**Cmtr1 conditional knockout versus control in activated mouse CD4 T cells**

CMTR1 adds a 2'-O-methyl group to the first transcribed nucleotide of mRNA caps, producing the cap1 structure that marks transcripts as self and can affect their translation. Naive CD4 T cells from lymph nodes of conditional knockout and control mice were sorted by flow cytometry. They were then activated for 20 hours on plate-bound anti-CD3 and anti-CD28 antibodies to find which proteins depend on CMTR1 for their expression.

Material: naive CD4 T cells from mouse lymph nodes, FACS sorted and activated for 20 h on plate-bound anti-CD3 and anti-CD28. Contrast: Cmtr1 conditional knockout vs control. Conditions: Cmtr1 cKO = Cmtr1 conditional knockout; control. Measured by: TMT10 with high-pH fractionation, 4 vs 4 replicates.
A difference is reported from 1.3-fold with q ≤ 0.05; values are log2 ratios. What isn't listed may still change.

Of 4824 proteins tested, 34 were higher and 29 lower in “Cmtr1 cKO” than in “control”.

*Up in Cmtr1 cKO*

| Gene | Name | Log2 ratio | Replicates agreeing | q |
| --- | --- | --- | --- | --- |
| Nusap1 | Nucleolar and spindle-associated protein 1 | +0.8 | 4/4 | 0.0001 |
| Pex11g | Peroxisomal membrane protein 11C | +0.7 | 4/4 | 0.0002 |
| Chdh | Choline dehydrogenase, mitochondrial | +0.7 | 4/4 | 0.002 |
| H2-Ab1 | H-2 class II histocompatibility antigen, A beta chain | +0.6 | 4/4 | 0.01 |
| Pabpn1 | Polyadenylate-binding protein 2 | +0.6 | 4/4 | 0.002 |
| Nudt18 | 8-oxo-dGDP phosphatase NUDT18 | +0.6 | 4/4 | 0.04 |
| Crabp2 | Cellular retinoic acid-binding protein 2 | +0.6 | 4/4 | 0.02 |
| Rpp25l | Ribonuclease P protein subunit p25-like protein | +0.5 | 4/4 | 0.002 |
| Cisd2 | CDGSH iron-sulfur domain-containing protein 2 | +0.5 | 4/4 | 0.002 |
| Tpx2 | Targeting protein for Xklp2 | +0.5 | 4/4 | 0.003 |
| Igfbp2 | Insulin-like growth factor-binding protein 2 | +0.5 | 4/4 | 0.006 |
| Bcl2l1 | Bcl-2-like protein 1 | +0.5 | 4/4 | 0.002 |
| Aurkb | Aurora kinase B | +0.5 | 4/4 | 0.0007 |
| Racgap1 | Rac GTPase-activating protein 1 | +0.5 | 4/4 | 0.003 |
| Ddx50 | ATP-dependent RNA helicase DDX50 | +0.5 | 4/4 | 0.0004 |
| Znf207 | BUB3-interacting and GLEBS motif-containing protein ZNF207 | +0.5 | 4/4 | 0.002 |
| Nup58 | Nucleoporin p58/p45 | +0.5 | 4/4 | 0.01 |
| Lad1 | Ladinin-1 | +0.4 | 4/4 | 0.03 |
| Mki67 | Proliferation marker protein Ki-67 | +0.4 | 4/4 | 0.0004 |
| Tnfsf11 | Tumor necrosis factor ligand superfamily member 11 | +0.4 | 4/4 | 0.002 |
| Anapc4 | Anaphase-promoting complex subunit 4 | +0.4 | 4/4 | 0.02 |
| Kif11 | Kinesin-like protein KIF11 | +0.4 | 4/4 | 0.001 |
| Tgfb1 | Transforming growth factor beta-1 proprotein | +0.4 | 4/4 | 0.01 |
| Samd9l | Sterile alpha motif domain-containing protein 9-like | +0.4 | 4/4 | 0.004 |
| Nlrx1 | NLR family member X1 | +0.4 | 4/4 | 0.005 |
| Dnph1 | 5-hydroxymethyl-dUMP N-hydrolase | +0.4 | 4/4 | 0.002 |
| Cdk6 | Cyclin-dependent kinase 6 | +0.4 | 4/4 | 0.001 |
| Aldh2 | Aldehyde dehydrogenase, mitochondrial | +0.4 | 4/4 | 0.002 |
| Pgrmc1 | Membrane-associated progesterone receptor component 1 | +0.4 | 4/4 | 0.01 |
| Dnajb9 | DnaJ homolog subfamily B member 9 | +0.4 | 4/4 | 0.04 |
| Rfc4 | Replication factor C subunit 4 | +0.4 | 4/4 | 0.0002 |
| Ndc1 | Nucleoporin NDC1 | +0.4 | 4/4 | 0.003 |
| Ociad1 | OCIA domain-containing protein 1 | +0.4 | 4/4 | 0.004 |
| Ltv1 | Protein LTV1 homolog | +0.4 | 4/4 | 0.001 |

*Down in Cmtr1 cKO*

| Gene | Description | Log2 ratio | Replicates agreeing | q |
| --- | --- | --- | --- | --- |
| Cmtr1 | Cap-specific mRNA (nucleoside-2'-O-)-methyltransferase 1 | -1.6 | 4/4 | 8e-10 |
| Gpr183 | G-protein coupled receptor 183 | -0.8 | 4/4 | 0.0001 |
| Rbks | Ribokinase | -0.7 | 4/4 | 0.0001 |
| Sh3bgrl3 | SH3 domain-binding glutamic acid-rich-like protein 3 | -0.7 | 4/4 | 0.002 |
| Rpl24 | Large ribosomal subunit protein eL24 | -0.6 | 4/4 | 0.02 |
| Sytl2 | Synaptotagmin-like protein 2 | -0.5 | 4/4 | 0.002 |
| Sla | Src-like-adapter | -0.5 | 4/4 | 0.0007 |
| Tcp11l2 | T-complex protein 11-like protein 2 | -0.5 | 4/4 | 0.004 |
| Slc25a30 | Kidney mitochondrial carrier protein 1 | -0.5 | 4/4 | 0.002 |
| Man2b1 | Lysosomal alpha-mannosidase | -0.5 | 4/4 | 0.0001 |
| Mecp2 | Methyl-CpG-binding protein 2 | -0.5 | 4/4 | 0.0002 |
| H2-Q7/H2-Q9 | H-2 class I histocompatibility antigen, Q7 alpha chain | -0.5 | 4/4 | 0.0004 |
| Znf706 | Zinc finger protein 706 | -0.5 | 4/4 | 0.02 |
| Acsl3 | Fatty acid CoA ligase Acsl3 | -0.5 | 4/4 | 0.0004 |
| Pitpnc1 | Cytoplasmic phosphatidylinositol transfer protein 1 | -0.4 | 4/4 | 0.002 |
| Tbc1d13 | TBC1 domain family member 13 | -0.4 | 4/4 | 0.003 |
| Akr1c13 | Aldo-keto reductase family 1 member C13 | -0.4 | 4/4 | 0.02 |
| Ldhb | L-lactate dehydrogenase B chain | -0.4 | 4/4 | 0.05 |
| Eef2 | Elongation factor 2 | -0.4 | 4/4 | 0.0002 |
| Adk | Adenosine kinase | -0.4 | 4/4 | 0.0004 |
| Fnip1 | Folliculin-interacting protein 1 | -0.4 | 4/4 | 0.004 |
| Tnrc6b | Trinucleotide repeat-containing gene 6B protein | -0.4 | 4/4 | 0.01 |
| Acsl4 | Long-chain-fatty-acid--CoA ligase 4 | -0.4 | 4/4 | 0.03 |
| Dennd2d | DENN domain-containing protein 2D | -0.4 | 4/4 | 0.001 |
| Atp6v1d | V-type proton ATPase subunit D | -0.4 | 4/4 | 0.03 |
| Galk1 | Galactokinase | -0.4 | 4/4 | 0.0001 |
| Tpi1 | Triosephosphate isomerase | -0.4 | 4/4 | 0.0009 |
| Pde2a | cGMP-dependent 3',5'-cyclic phosphodiesterase | -0.4 | 4/4 | 0.002 |
| Decr1 | 2,4-dienoyl-CoA reductase [(3E)-enoyl-CoA-producing], mitochondrial | -0.4 | 4/4 | 0.04 |

CMTR1 itself is about three-fold lower in every knockout sample, and most other changes are under two-fold. Several mitosis and proliferation proteins are higher in knockout cells, among them Ki-67, Aurora kinase B, TPX2, KIF11, RACGAP1 and NUSAP1. Lower proteins include the ribosomal protein eL24, elongation factor 2 and the chemotactic receptor GPR183 (EBI2).